# Homo sapiens CNKSR3 Connector enhancer of kinase suppressor of ras 3 [Q6P9H4]

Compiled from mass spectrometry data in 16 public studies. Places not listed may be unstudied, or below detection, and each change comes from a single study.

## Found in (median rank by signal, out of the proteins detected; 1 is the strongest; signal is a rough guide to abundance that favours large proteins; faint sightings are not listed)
BT-549 cells; rank 3700 of 7500 (1 study)
D283 Med cells; rank 4600 of 9600 (1 study)
NCI-H660 cells; rank 5900 of 9500 (1 study)
SH-SY5Y cells; rank 6200 of 9400 (1 study)
Huh7 cells; rank 7400 of 11000 (1 study)

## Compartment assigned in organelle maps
plasma membrane; HEK293 cells

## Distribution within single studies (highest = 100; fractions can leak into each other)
BT-549 cells 100, HCC1569 cells 53, HCC1187 cells 48, HCC70 cells 43, down to HCC1937 cells 31
BT-549 cells 100, HCC1599 cells 89, HCC2157 cells 58, MDA-MB-231 cells 50, down to HCC1937 cells 31

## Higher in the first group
DMAG-17 (3 days) vs untreated — proliferative early-passage human IMR90 lung fibroblasts — 1.7x (n=3)
day 11 of differentiation vs day 0 iPSCs — human Ff-I01 iPSCs differentiated into hepatocyte-like cells in 2D culture — 2.1x (n=3)
day 13 of differentiation vs day 0 iPSCs — human Ff-I01 iPSCs differentiated into hepatocyte-like cells in 2D culture — 2.9x (n=3)
day 17 of differentiation vs day 0 iPSCs — human Ff-I01 iPSCs differentiated into hepatocyte-like cells in 2D culture — 3.1x (n=2)
day 21 of differentiation vs day 0 iPSCs — human Ff-I01 iPSCs differentiated into hepatocyte-like cells in 2D culture — 1.9x (n=3)

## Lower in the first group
erdafitinib-resistant vs parental — human JMSU1 bladder cancer cells — 1.8x (n=3)

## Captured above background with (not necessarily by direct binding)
EPHB6-BirA*-FLAG pull-down vs YFP-BirA*-FLAG control — streptavidin pull-downs from human Flp-In T-REx HEK293 cells expressing BirA* fusion proteins, treated with tetracycline and biotin — quantified only in EPHB6 bait (n=3)
LYN-miniTurbo pull-down vs GFP-miniTurbo, both DMSO — streptavidin pull-downs of miniTurbo proximity labelling in human Flp-In T-REx 293 cells — 12x (n=3)
PRICKLE3 miniTurboID vs miniTurboID alone — streptavidin pull-downs of biotinylated proteins from human HEK293 T-REx cells expressing miniTurboID-V5 — quantified only in PRICKLE3 bait (n=5)

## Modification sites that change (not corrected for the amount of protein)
S383 phosphorylation (Q6P9H4): long-term estrogen-deprived (LTED) vs parental, both serum-starved and unstimulated — human MCF7 breast cancer cells — 3.9x lower (n=3)
S383 phosphorylation (Q6P9H4): vvDD-IL2 vaccinia virus infection vs mock — human PANC-1 pancreatic carcinoma cells — 1.3x lower (n=4)